## CD630_25610 – Phosphatase, Clostridioides difficile

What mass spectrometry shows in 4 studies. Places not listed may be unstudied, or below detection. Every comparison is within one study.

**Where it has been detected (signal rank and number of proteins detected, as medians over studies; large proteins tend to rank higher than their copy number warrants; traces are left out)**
- cultured cells (Clostridioides difficile with Agathobacter rectalis): no. 360 of 1700 (1 study)
- cultured cells: no. 400 of 1600 (3 studies, 320 to 460)

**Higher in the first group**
- spores vs vegetative cells — spores of Clostridioides difficile 630 vs vegetative cells of Clostridioides difficile 630 grown in culture — 1.6-fold (n=3)